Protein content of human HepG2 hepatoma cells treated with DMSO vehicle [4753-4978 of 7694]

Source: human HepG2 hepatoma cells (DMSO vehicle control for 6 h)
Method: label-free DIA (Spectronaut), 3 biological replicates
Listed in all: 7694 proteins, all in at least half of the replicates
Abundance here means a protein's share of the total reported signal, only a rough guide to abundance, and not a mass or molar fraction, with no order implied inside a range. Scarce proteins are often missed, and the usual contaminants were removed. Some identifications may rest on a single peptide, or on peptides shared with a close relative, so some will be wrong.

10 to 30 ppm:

| symbol | protein |
| --- | --- |
| ABHD15 | Protein ABHD15 |
| ABHD4 | (Lyso)-N-acylphosphatidylethanolamine lipase |
| ACOX3 | Peroxisomal acyl-coenzyme A oxidase 3 |
| ADAM17 | Disintegrin and metalloproteinase domain-containing protein 17 |
| ADAM9 | Disintegrin and metalloproteinase domain-containing protein 9 |
| AHCYL2 | Adenosylhomocysteinase 3 |
| AKAP9 | A-kinase anchor protein 9 |
| ANAPC2 | Anaphase-promoting complex subunit 2 |
| ANKRD40 | Ankyrin repeat domain-containing protein 40 |
| ARFRP1 | ADP-ribosylation factor-related protein 1 |
| ARHGEF18 | Rho guanine nucleotide exchange factor 18 |
| AS3MT | Arsenite methyltransferase |
| ASCC1 | Activating signal cointegrator 1 complex subunit 1 |
| ASDURF | ASNSD1 upstream open reading frame protein |
| ASPM | Abnormal spindle-like microcephaly-associated protein |
| ATP2C1 | Calcium-transporting ATPase type 2C member 1 |
| ATRN | Attractin |
| AURKB | Aurora kinase B |
| AVL9 | Late secretory pathway protein AVL9 homolog |
| B3GLCT | Beta-1,3-glucosyltransferase |
| C15orf40 | UPF0235 protein C15orf40 |
| C6orf120 | UPF0669 protein C6orf120 |
| CACTIN | Splicing factor Cactin |
| CC2D1B | Coiled-coil and C2 domain-containing protein 1B |
| CCNL1 | Cyclin-L1 |
| CD47 | Leukocyte surface antigen CD47 |
| CEACAM1 | Cell adhesion molecule CEACAM1 |
| CENPB | Major centromere autoantigen B |
| CHUK | Inhibitor of nuclear factor kappa-B kinase subunit alpha |
| CLN6 | Ceroid-lipofuscinosis neuronal protein 6 |
| COMMD4 | COMM domain-containing protein 4 |
| CRBN | Protein cereblon |
| CRELD1 | Protein disulfide isomerase CRELD1 |
| CRELD2 | Protein disulfide isomerase CRELD2 |
| CTNNAL1 | Alpha-catulin |
| CUX1 | Protein CASP |
| CX3CL1 | Fractalkine |
| CYBC1 | Cytochrome b-245 chaperone 1 |
| DAPK3 | Death-associated protein kinase 3 |
| DCAF16 | DDB1- and CUL4-associated factor 16 |
| DGCR8 | Microprocessor complex subunit DGCR8 |
| DLGAP5 | Disks large-associated protein 5 |
| DNTTIP1 | Deoxynucleotidyltransferase terminal-interacting protein 1 |
| DUS1L | tRNA-dihydrouridine(16/17) synthase [NAD(P)(+)]-like |
| ECD | Protein ecdysoneless homolog |
| EDEM2 | ER degradation-enhancing alpha-mannosidase-like protein 2 |
| EIF2AK4 | eIF-2-alpha kinase GCN2 |
| ELOVL7 | Very long chain fatty acid elongase 7 |
| ENDOD1 | Endonuclease domain-containing 1 protein |
| ERF | ETS domain-containing transcription factor ERF |
| ESS2 | Splicing factor ESS-2 homolog |
| EXD2 | Exonuclease 3'-5' domain-containing protein 2 |
| FAM168B | Myelin-associated neurite-outgrowth inhibitor |
| FAM20B | Glycosaminoglycan xylosylkinase |
| FBLN1 | Fibulin-1 |
| FBXO38 | F-box only protein 38 |
| FCF1 | rRNA-processing protein FCF1 homolog |
| FGD4 | FYVE, RhoGEF and PH domain-containing protein 4 |
| FLAD1 | FAD synthase |
| FNBP1 | Formin-binding protein 1 |
| GAN | Gigaxonin |
| GDE1 | Glycerophosphodiester phosphodiesterase 1 |
| GDPD1 | Lysophospholipase D GDPD1 |
| GLA | Alpha-galactosidase A |
| GNG4 | Guanine nucleotide-binding protein G(I)/G(S)/G(O) subunit gamma-4 |
| GPALPP1 | GPALPP motifs-containing protein 1 |
| GPATCH11 | G patch domain-containing protein 11 |
| GPX1 | Glutathione peroxidase 1 |
| GPX4 | Phospholipid hydroperoxide glutathione peroxidase GPX4 |
| GREB1 | Protein GREB1 |
| GTF2H4 | General transcription factor IIH subunit 4 |
| GTPBP6 | Putative GTP-binding protein 6 |
| HAUS4 | HAUS augmin-like complex subunit 4 |
| HDAC3 | Histone deacetylase 3 |
| HDAC4 | Histone deacetylase 4 |
| HECTD3 | E3 ubiquitin-protein ligase HECTD3 |
| HELZ2 | 3'-5' exoribonuclease HELZ2 |
| HERPUD1 | Homocysteine-responsive endoplasmic reticulum-resident ubiquitin-like domain member 1 protein |
| HMGCR | 3-hydroxy-3-methylglutaryl-coenzyme A reductase |
| HMMR | Hyaluronan mediated motility receptor |
| HOOK3 | Protein Hook homolog 3 |
| IGSF8 | Immunoglobulin superfamily member 8 |
| INCENP | Inner centromere protein |
| ISCA1 | Iron-sulfur cluster assembly 1 homolog, mitochondrial |
| ITM2C | Integral membrane protein 2C |
| JUND | Transcription factor JunD |
| KCMF1 | E3 ubiquitin-protein ligase KCMF1 |
| KIAA0319L | Dyslexia-associated protein KIAA0319-like protein |
| KIF20A | Kinesin-like protein KIF20A |
| KLHDC4 | Kelch domain-containing protein 4 |
| KRAS | GTPase KRas |
| LENG1 | Leukocyte receptor cluster member 1 |
| LGALS8 | Galectin-8 |
| LSM8 | U6 snRNA-associated Sm-like protein LSm8 |
| MAP2K7 | Dual specificity mitogen-activated protein kinase kinase 7 |
| MAP3K1 | Mitogen-activated protein kinase kinase kinase 1 |
| MAPK8 | Mitogen-activated protein kinase 8 |
| MARK2 | Serine/threonine-protein kinase MARK2 |
| MECP2 | Methyl-CpG-binding protein 2 |
| MERTK | Tyrosine-protein kinase Mer |
| METTL13 | eEF1A lysine and N-terminal methyltransferase |
| MINDY3 | Ubiquitin carboxyl-terminal hydrolase MINDY-3 |
| MLH1 | DNA mismatch repair protein Mlh1 |
| MLKL | Mixed lineage kinase domain-like protein |
| MLST8 | Target of rapamycin complex subunit LST8 |
| MNAT1 | CDK-activating kinase assembly factor MAT1 |
| MOCS2 | Molybdopterin synthase sulfur carrier subunit |
| MPHOSPH6 | M-phase phosphoprotein 6 |
| MSTO1 | Protein misato homolog 1 |
| MTHFSD | Methenyltetrahydrofolate synthase domain-containing protein |
| MTMR1 | Phosphatidylinositol-3-phosphate phosphatase MTMR1 |
| MTRR | Methionine synthase reductase |
| MTUS1 | Microtubule-associated tumor suppressor 1 |
| MYCBP | c-Myc-binding protein |
| MYO18B | Unconventional myosin-XVIIIb |
| MYO5A | Unconventional myosin-Va |
| MYO5C | Unconventional myosin-Vc |
| NAA20 | N-alpha-acetyltransferase 20 |
| NCAPD3 | Condensin-2 complex subunit D3 |
| NCK2 | Cytoplasmic protein NCK2 |
| NCOA3 | Nuclear receptor coactivator 3 |
| NFKBIA | NF-kappa-B inhibitor alpha |
| NFKBIB | NF-kappa-B inhibitor beta |
| NIPBL | Nipped-B-like protein |
| NKTR | NK-tumor recognition protein |
| NLRX1 | NLR family member X1 |
| NMI | N-myc-interactor |
| NOL12 | Nucleolar protein 12 |
| NOL8 | Nucleolar protein 8 |
| NSMCE3 | Non-structural maintenance of chromosomes element 3 homolog |
| NUB1 | NEDD8 ultimate buster 1 |
| NUDT2 | Bis(5'-nucleosyl)-tetraphosphatase [asymmetrical] |
| NUP62 | Nuclear pore glycoprotein p62 |
| NVL | Nuclear valosin-containing protein-like |
| NXT2 | NTF2-related export protein 2 |
| OVCA2 | Esterase OVCA2 |
| PALM3 | Paralemmin-3 |
| PARP4 | Protein mono-ADP-ribosyltransferase PARP4 |
| PCBP3 | Poly(rC)-binding protein 3 |
| PDCL | Phosducin-like protein |
| PGGT1B | Geranylgeranyl transferase type-1 subunit beta |
| PHC3 | Polyhomeotic-like protein 3 |
| PHF2 | Lysine-specific demethylase PHF2 |
| PHYHD1 | Phytanoyl-CoA dioxygenase domain-containing protein 1 |
| PIAS1 | E3 SUMO-protein ligase PIAS1 |
| PIGO | GPI ethanolamine phosphate transferase 3, catalytic subunit |
| PLCD1 | 1-phosphatidylinositol 4,5-bisphosphate phosphodiesterase delta-1 |
| PLEKHF1 | Pleckstrin homology domain-containing family F member 1 |
| PLSCR1 | Phospholipid scramblase 1 |
| PMS1 | PMS1 protein homolog 1 |
| POLE | DNA polymerase epsilon catalytic subunit A |
| POLE3 | DNA polymerase epsilon subunit 3 |
| POP4 | Ribonuclease P protein subunit p29 |
| PPP2R2D | Serine/threonine-protein phosphatase 2A 55 kDa regulatory subunit B delta isoform |
| PREPL | Prolyl endopeptidase-like |
| PTPRA | Receptor-type tyrosine-protein phosphatase alpha |
| PTRH1 | Peptidyl-tRNA hydrolase |
| PUM2 | Pumilio homolog 2 |
| RAD51 | DNA repair protein RAD51 homolog 1 |
| RAI14 | Ankycorbin |
| RBP2 | Retinol-binding protein 2 |
| RCE1 | CAAX prenyl protease 2 |
| REPS1 | RalBP1-associated Eps domain-containing protein 1 |
| RMI2 | RecQ-mediated genome instability protein 2 |
| RNF113A | E3 ubiquitin-protein ligase RNF113A |
| RNF157 | E3 ubiquitin ligase RNF157 |
| RPP14 | Ribonuclease P protein subunit p14 |
| RPUSD3 | Mitochondrial mRNA pseudouridine synthase RPUSD3 |
| RSF1 | Remodeling and spacing factor 1 |
| SASH1 | SAM and SH3 domain-containing protein 1 |
| SCAMP1 | Secretory carrier-associated membrane protein 1 |
| SCARB2 | Lysosome membrane protein 2 |
| SEC14L1 | SEC14-like protein 1 |
| SFT2D2 | Vesicle transport protein SFT2B |
| SFXN4 | Sideroflexin-4 |
| SH3GLB2 | Endophilin-B2 |
| SH3PXD2B | SH3 and PX domain-containing protein 2B |
| SHCBP1 | SHC SH2 domain-binding protein 1 |
| SHOC2 | Leucine-rich repeat protein SHOC-2 |
| SLC12A7 | Solute carrier family 12 member 7 |
| SLC17A5 | Sialin |
| SLC39A10 | Zinc transporter ZIP10 |
| SLC7A6 | Y+L amino acid transporter 2 |
| SLC7A6OS | Probable RNA polymerase II nuclear localization protein SLC7A6OS |
| SLIT1 | Slit homolog 1 protein |
| SMARCAL1 | SWI/SNF-related matrix-associated actin-dependent regulator of chromatin subfamily A-like protein 1 |
| SMG6 | Telomerase-binding protein EST1A |
| SORCS1 | VPS10 domain-containing receptor SorCS1 |
| SOS1 | Son of sevenless homolog 1 |
| SRXN1 | Sulfiredoxin-1 |
| SSC4D | Scavenger receptor cysteine-rich domain-containing group B protein |
| STAT5B | Signal transducer and activator of transcription 5B |
| STX4 | Syntaxin-4 |
| TAOK2 | Serine/threonine-protein kinase TAO2 |
| TDRKH | Tudor and KH domain-containing protein |
| TERF2 | Telomeric repeat-binding factor 2 |
| THAP11 | THAP domain-containing protein 11 |
| THG1L | Probable tRNA(His) guanylyltransferase |
| TJP3 | Tight junction protein ZO-3 |
| TMEM131 | Transmembrane protein 131 |
| TMEM38B | Trimeric intracellular cation channel type B |
| TOM1 | Target of Myb1 membrane trafficking protein |
| TOM1L1 | TOM1-like protein 1 |
| TOP3A | DNA topoisomerase 3-alpha |
| TOR1B | Torsin-1B |
| TRADD | Tumor necrosis factor receptor type 1-associated DEATH domain protein |
| TRAPPC5 | Trafficking protein particle complex subunit 5 |
| TRMT2A | tRNA (uracil-5-)-methyltransferase homolog A |
| TRMT5 | tRNA (guanine(37)-N(1))-methyltransferase |
| TSEN15 | tRNA-splicing endonuclease subunit Sen15 |
| TTC28 | Tetratricopeptide repeat protein 28 |
| TTK | Dual specificity protein kinase TTK |
| TUSC2 | Tumor suppressor candidate 2 |
| TUT4 | Terminal uridylyltransferase 4 |
| TXNL4A | Thioredoxin-like protein 4A |
| UBE2L6 | Ubiquitin/ISG15-conjugating enzyme E2 L6 |
| UBQLN4 | Ubiquilin-4 |
| UGT2B4 | UDP-glucuronosyltransferase 2B4 |
| UTP25 | U3 small nucleolar RNA-associated protein 25 homolog |
| UXT | Protein UXT |
| VRK2 | Serine/threonine-protein kinase VRK2 |
| WAC | WW domain-containing adapter protein with coiled-coil |
| WNK2 | Serine/threonine-protein kinase WNK2 |
| ZHX2 | Zinc fingers and homeoboxes protein 2 |
| ZNF330 | Zinc finger protein 330 |
| ZNF428 | Zinc finger protein 428 |